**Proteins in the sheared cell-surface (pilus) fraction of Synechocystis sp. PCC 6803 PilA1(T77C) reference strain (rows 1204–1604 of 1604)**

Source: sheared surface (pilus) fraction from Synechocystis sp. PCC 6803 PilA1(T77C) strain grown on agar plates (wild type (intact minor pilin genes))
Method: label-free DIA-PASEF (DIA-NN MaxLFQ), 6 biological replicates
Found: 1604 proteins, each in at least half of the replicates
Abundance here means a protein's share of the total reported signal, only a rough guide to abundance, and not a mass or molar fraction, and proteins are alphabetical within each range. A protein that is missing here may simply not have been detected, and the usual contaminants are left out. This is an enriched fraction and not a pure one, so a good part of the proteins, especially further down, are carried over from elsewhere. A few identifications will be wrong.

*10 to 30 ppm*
Gene or accession	Protein
apt	Adenine phosphoribosyltransferase
arsC	Glutaredoxin arsenate reductase
btpA	Photosystem I biogenesis protein BtpA
ccaA	Carbonic anhydrase
ccmO	Carboxysome assembly protein CcmO
chlB	Light-independent protochlorophyllide reductase subunit B
chr1_121808	
chr1_16997	
chr1_253667	
cikA	Circadian input-output histidine kinase CikA
clpX	ATP-dependent Clp protease ATP-binding subunit ClpX
cysE	Serine acetyltransferase
dfrA	Putative dihydroflavonol 4-reductase
folB	Probable dihydroneopterin aldolase
ftrV	Ferredoxin-thioredoxin reductase, variable chain
gloA	Probable lactoylglutathione lyase
glpK	Glycerol kinase
hisB	Imidazoleglycerol-phosphate dehydratase
hisS	Histidine--tRNA ligase
hypB	Hydrogenase maturation factor HypB
malQ	4-alpha-glucanotransferase
mfd	Transcription-repair-coupling factor
mscL	Large-conductance mechanosensitive channel
murC	UDP-N-acetylmuramate--L-alanine ligase
mutM	Formamidopyrimidine-DNA glycosylase
nnr	Bifunctional NAD(P)H-hydrate repair enzyme Nnr
parC	DNA topoisomerase 4 subunit A
pdxA	4-hydroxythreonine-4-phosphate dehydrogenase
pfkA1	ATP-dependent 6-phosphofructokinase 1
phaE	Poly(3-hydroxyalkanoate) polymerase subunit PhaE
polA	DNA polymerase I
preA	Prenyl transferase
psaK2	Photosystem I reaction center subunit PsaK 2
psbH	Photosystem II reaction center protein H
purU	Formyltetrahydrofolate deformylase
pyrB	Aspartate carbamoyltransferase catalytic subunit
rnz	Ribonuclease Z
sll0036	Uncharacterized protein sll0036
sll0068	Sll0068 protein
sll0096	Sll0096 protein
sll0166	
sll0209	Long-chain acyl-[acyl-carrier-protein] reductase
sll0221	
sll0268	Sll0268 protein
sll0318	Sll0318 protein
sll0444	Sll0444 protein
sll0488	Sll0488 protein
sll0572	Sll0572 protein
sll0639	Sll0639 protein
sll0644	Esterase
sll0709	
sll0744	Sll0744 protein
sll0816	Uncharacterized oxidoreductase sll0816
sll0842	
sll0860	Sll0860 protein
sll0923	
sll0981	Sll0981 protein
sll1123	Sll1123 protein
sll1129	
sll1135	Sll1135 protein
sll1151	Sll1151 protein
sll1220	Potential NAD-reducing hydrogenase subunit
sll1222	Sll1222 protein
sll1251	Sll1251 protein
sll1270	
sll1381	Sll1381 protein
sll1405	Sll1405 protein
sll1446	Sll1446 protein
sll1466	Sll1466 protein
sll1528	Sll1528 protein
sll1594	
sll1660	Sll1660 protein
sll1664	Sll1664 protein
sll1687	Sll1687 protein
sll1699	Extracellular solute-binding protein
sll1734	Sll1734 protein
sll1854	
sll1895	Uncharacterized protein sll1895
sll1927	ABC transporter
sll5079	Sll5079 protein
sll6093	ParA family chromosome partitioning protein
sll7043	Uncharacterized protein
sll7063	CRISPR type III-associated protein domain-containing protein
sll7089	CRISPR-associated RAMP Cmr3
slr0007	Slr0007 protein
slr0074	Iron-sulfur cluster assembly SufBD family protein slr0074
slr0110	Slr0110 protein
slr0151	Slr0151 protein
slr0162	
slr0192	Slr0192 protein
slr0245	Uncharacterized protein slr0245
slr0260	
slr0267	Ribosome biogenesis GTPase A
slr0287	Slr0287 protein
slr0317	Slr0317 protein
slr0326	Slr0326 protein
slr0329	
slr0407	Slr0407 protein
slr0416	Slr0416 protein
slr0440	Slr0440 protein
slr0468	Slr0468 protein
slr0484	histidine kinase
slr0518	
slr0569	Slr0569 protein
slr0575	Thylakoid membrane protein slr0575
slr0596	Creatinine amidohydrolase
slr0609	47 kD protein
slr0634	Slr0634 protein
slr0664	Slr0664 protein
slr0682	Histidinol dehydrogenase homolog
slr0702	Slr0702 protein
slr0845	Slr0845 protein
slr0872	Slr0872 protein
slr0885	Slr0885 protein
slr1032	Slr1032 protein
slr1035	Slr1035 protein
slr1055	
slr1064	
slr1076	Slr1076 protein
slr1095	Slr1095 protein
slr1098	Slr1098 protein
slr1109	
slr1117	Slr1117 protein
slr1177	Slr1177 protein
slr1178	Slr1178 protein
slr1183	Slr1183 protein
slr1216	
slr1393	histidine kinase
slr1398	Slr1398 protein
slr1425	Slr1425 protein
slr1440	Slr1440 protein
slr1505	Slr1505 protein
slr1533	Slr1533 protein
slr1556	
slr1563	Probable ketoamine kinase slr1563
slr1565	Uncharacterized protein slr1565
slr1597	Slr1597 protein
slr1610	Slr1610 protein
slr1686	Slr1686 protein
slr1694	Activator of photopigment and puc expression
slr1771	Slr1771 protein
slr1799	Slr1799 protein
slr1800	Slr1800 protein
slr1811	Slr1811 protein
slr1818	Slr1818 protein
slr1837	OmpR subfamily
slr1870	Slr1870 protein
slr1923	Slr1923 protein
slr1946	Slr1946 protein
slr1951	Slr1951 protein
slr1982	CheY subfamily
slr2015	Slr2015 protein
slr2047	PhoH-like protein
slr2052	Slr2052 protein
slr2059	Ferredoxin
slr2100	Regulatory components of sensory transduction system
slr2105	Slr2105 protein
slr2122	Slr2122 protein
slr2124	Short-chain alcohol dehydrogenase family
slr5051	Phosphomannomutase
slr5087	Slr5087 protein
slr5111	Uncharacterized protein
slr5118	Slr5118 protein
slr5127	Uncharacterized protein
slr6012	Slr6012 protein
ssl1762	
ssl2296	Putative pterin-4-alpha-carbinolamine dehydratase
ssl3549	Ssl3549 protein
ssl8003	Uncharacterized protein
ssr1049	
ssr1527	Molybdopterin synthase sulfur carrier subunit
ssr2047	Ssr2047 protein
ssr2049	
ssr2061	Probable glutaredoxin ssr2061
ssr2554	Ssr2554 protein
ssr3532	Ssr3532 protein
stpA	Glucosylglycerol-phosphate phosphatase
suhB	Inositol-1-monophosphatase
surE	5'-nucleotidase SurE
tgt	Queuine tRNA-ribosyltransferase
thiO/thiG	Bifunctional protein ThiO/ThiG
thrB	Homoserine kinase
trmFO	Methylenetetrahydrofolate--tRNA-(uracil-5-)-methyltransferase TrmFO
ubiX	Flavin prenyltransferase UbiX
uppS	Isoprenyl transferase
ureG	Urease accessory protein UreG
uvrB	UvrABC system protein B

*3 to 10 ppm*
Gene or accession	Protein
arsI2	Arsenate reductase ArsI2
bioB	Biotin synthase
chr1_155520	
chr1_205934	
chr1_280681	
chr1_71434	
chr1_98110	
cyp120	Putative cytochrome P450 120
deoC	Deoxyribose-phosphate aldolase
dnaE-N	DNA polymerase III subunit alpha
dnaJ2	Chaperone protein DnaJ 2
dxs	1-deoxy-D-xylulose-5-phosphate synthase
fabH	Beta-ketoacyl-[acyl-carrier-protein] synthase III
gloB	Hydroxyacylglutathione hydrolase
gmk	Guanylate kinase
kaiA	Circadian clock oscillator protein KaiA
lpxC	UDP-3-O-acyl-N-acetylglucosamine deacetylase
moeA	Molybdopterin molybdenumtransferase
murA	UDP-N-acetylglucosamine 1-carboxyvinyltransferase
mutS	DNA mismatch repair protein MutS
mutS2	Endonuclease MutS2
nadK1	NAD kinase 1
ndhN	NAD(P)H-quinone oxidoreductase subunit N
nrdR	Transcriptional repressor NrdR
pacS	Probable copper-transporting ATPase PacS
pds	Phytoene dehydrogenase
phoU	Phosphate-specific transport system accessory protein PhoU homolog
prfB	Peptide chain release factor 2
prfC	Peptide chain release factor 3
prmA	Ribosomal protein L11 methyltransferase
psb34	Photosystem II assembly protein Psb34
psysx_4457	
pta	Phosphate acetyltransferase
pth	Peptidyl-tRNA hydrolase
queA	S-adenosylmethionine:tRNA ribosyltransferase-isomerase
queC	7-cyano-7-deazaguanine synthase
rbpA	Putative RNA-binding protein RbpA
rsmG	Ribosomal RNA small subunit methyltransferase G
sasA	Adaptive-response sensory kinase SasA
secE	Protein translocase subunit SecE
sll0007	Sll0007 protein
sll0055	Processing protease
sll0066	Sll0066 protein
sll0176	Sll0176 protein
sll0207	
sll0208	Aldehyde decarbonylase
sll0216	Sll0216 protein
sll0242	Sll0242 protein
sll0286	Uncharacterized N-acetyltransferase ycf52-like
sll0325	Sll0325 protein
sll0404	
sll0410	Putative esterase sll0410
sll0456	Sll0456 protein
sll0493	Sll0493 protein
sll0507	
sll0508	Sll0508 protein
sll0546	Uncharacterized protein sll0546
sll0615	GDT1-like protein sll0615
sll0649	OmpR subfamily
sll0661	
sll0662	Ferredoxin
sll0682	
sll0736	Sll0736 protein
sll0737	Sll0737 protein
sll0783	Sll0783 protein
sll0813	
sll0877	Sll0877 protein
sll0888	Sll0888 protein
sll0895	
sll0913	Sll0913 protein
sll0938	Aspartate transaminase
sll1072	Sll1072 protein
sll1138	Sll1138 protein
sll1178	Uncharacterized protein sll1178
sll1242	Uncharacterized methyltransferase sll1242
sll1253	A-adding tRNA nucleotidyltransferase
sll1265	Sll1265 protein
sll1273	Sll1273 protein
sll1280	Sll1280 protein
sll1284	Serine esterase
sll1330	OmpR subfamily
sll1349	
sll1353	Circadian input-output histidine kinase CikA
sll1372	Sll1372 protein
sll1382	
sll1388	Universal stress protein Sll1388
sll1424	Sll1424 protein
sll1434	
sll1459	Putative 5'-nucleotidase alr3139
sll1462	
sll1477	Sll1477 protein
sll1484	
sll1524	Sll1524 protein
sll1538	
sll1546	
sll1623	ABC transporter
sll1634	Sll1634 protein
sll1640	Sll1640 protein
sll1652	Sll1652 protein
sll1662	
sll1708	NarL subfamily
sll1739	Sll1739 protein
sll1770	Uncharacterized protein sll1770
sll1872	
sll1880	UPF0047 protein sll1880
sll1897	Sll1897 protein
sll1967	Uncharacterized RNA methyltransferase sll1967
sll2009	Processing protease
sll5128	Uncharacterized protein
sll6036	ParA family chromosome partitioning protein
sll6060	Sll6060 protein
sll8004	Sll8004 protein
sll8049	Type I site-specific deoxyribonuclease chain R
slr0019	Slr0019 protein
slr0076	Iron-sulfur cluster assembly SufBD family protein slr0076
slr0079	
slr0086	Slr0086 protein
slr0089	
slr0093	DnAJ-like protein slr0093
slr0120	
slr0171	
slr0300	Slr0300 protein
slr0312	NarL subfamily
slr0427	CinA-like protein
slr0445	Slr0445 protein
slr0451	
slr0454	Cation or drug efflux system protein
slr0541	Slr0541 protein
slr0544	ABC transporter
slr0556	Pyridoxal phosphate homeostasis protein
slr0586	Slr0586 protein
slr0635	Slr0635 protein
slr0656	Slr0656 protein
slr0688	Slr0688 protein
slr0697	Slr0697 protein
slr0699	Slr0699 protein
slr0734	Slr0734 protein
slr0765	Slr0765 protein
slr0770	Slr0770 protein
slr0773	Slr0773 protein
slr0836	
slr0842	Slr0842 protein
slr0851	
slr0904	Slr0904 protein
slr0907	Slr0907 protein
slr0912	Slr0912 protein
slr0918	Methionine aminopeptidase A
slr0930	Slr0930 protein
slr0983	
slr0985	
slr1033	Slr1033 protein
slr1039	Slr1039 protein
slr1041	PatA subfamily
slr1048	
slr1143	Slr1143 protein
slr1206	Slr1206 protein
slr1218	Slr1218 protein
slr1315	Slr1315 protein
slr1340	Slr1340 protein
slr1416	
slr1437	Slr1437 protein
slr1467	Precorrin isomerase
slr1507	Slr1507 protein
slr1508	Slr1508 protein
slr1567	Slr1567 protein
slr1573	Purine nucleoside phosphorylase slr1573
slr1579	Slr1579 protein
slr1609	Long-chain-fatty-acid CoA ligase
slr1693	PatA subfamily
slr1717	Uncharacterized protein slr1717
slr1739	Photosystem II reaction center Psb28 protein
slr1742	
slr1762	Slr1762 protein
slr1819	Uncharacterized protein slr1819
slr1821	Putative zinc metalloprotease slr1821
slr1865	Slr1865 protein
slr1896	Slr1896 protein
slr1916	Esterase
slr2141	Methylenetetrahydrofolate reductase
slr5119	Slr5119 protein
slr6102	Type I restriction enzyme endonuclease subunit
slr7094	Slr7094 protein
slr8015	ParA family plasmid partitioning protein
slr8022	Slr8022 protein
slr8023	Carboxylic ester hydrolase
smc	Chromosome partition protein Smc
spkD	Serine/threonine-protein kinase D
ssl0241	
ssl0294	UPF0426 protein ssl0294
ssl0385	
ssl0461	Uncharacterized protein ssl0461
ssl2717	Ssl2717 protein
ssl2807	
ssl3389	
ssr0102	
ssr1260	
ssr1391	Ssr1391 protein
ssr1765	UPF0150 protein ssr1765
ssr1766	Ssr1766 protein
ssr3304	Ssr3304 protein
tmk	Thymidylate kinase
uvrA	UvrABC system protein A

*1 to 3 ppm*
Gene	Description
cobQ	Cobyric acid synthase
proB	Glutamate 5-kinase
sll0703	Sll0703 protein
sll1691	Sll1691 protein
slr0031	Slr0031 protein
slr0446	
slr0583	Slr0583 protein
slr1588	Regulatory components of sensory transduction system
slr2080	Slr2080 protein
slr6056	Slr6056 protein
ssl5065	Uncharacterized protein
ssr0332	Ssr0332 protein